## SNZ3 Probable pyridoxal 5'-phosphate synthase subunit SNZ3 in Saccharomyces cerevisiae

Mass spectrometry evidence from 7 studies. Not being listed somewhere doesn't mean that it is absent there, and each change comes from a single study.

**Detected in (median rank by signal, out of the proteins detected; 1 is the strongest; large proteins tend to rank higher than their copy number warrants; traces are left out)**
• colonies — rank 200 of 2500 (1 study)

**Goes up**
• stationary phase vs logarithmic phase, both in YPD medium, in Saccharomyces cerevisiae cells: quantified only in YPD stationary (n=2)
• ubc4 deletion vs wild type, in exponentially growing Saccharomyces cerevisiae W303 cells in YEPD medium at 25 °C: 1.7x (n=3)

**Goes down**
• nitrogen limitation (C/N 30) vs carbon limitation, in Saccharomyces cerevisiae chemostat cultures at dilution rate 0.2 per hour: 2.1x (n=2)
• nitrogen limitation (C/N 50) vs carbon limitation, in Saccharomyces cerevisiae chemostat cultures at dilution rate 0.2 per hour: 3x (n=2)
• nitrogen limitation (C/N 115) vs carbon limitation, in Saccharomyces cerevisiae chemostat cultures at dilution rate 0.2 per hour: 3.1x (n=2)
• two-compartment scale-down system with glucose gradients vs single well-mixed chemostat, in glucose-limited chemostat cultures of Saccharomyces cerevisiae CEN.PK113-7D: 2.7x (n=18)
• PMR1 deletion vs wild type, in Saccharomyces cerevisiae cells grown on synthetic minimal glucose medium for 24 h: 1.8x (n=3)
• strain YSy764 vs wild-type BY4741, both in SC medium, in Saccharomyces cerevisiae cells: 1.9x (n=3)